# A0A5F9DH17 (Septin-type G domain-containing protein) in Oryctolagus cuniculus

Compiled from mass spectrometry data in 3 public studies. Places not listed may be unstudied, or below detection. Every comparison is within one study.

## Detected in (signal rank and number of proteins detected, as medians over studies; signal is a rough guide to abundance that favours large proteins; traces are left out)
  liver — rank 770 of 1100 (1 study)
  heart left ventricle — rank 2400 of 4300 (1 study)

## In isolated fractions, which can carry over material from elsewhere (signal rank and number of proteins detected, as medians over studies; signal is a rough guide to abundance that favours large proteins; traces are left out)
  brain, extracellular vesicles — rank 440 of 1600 (1 study)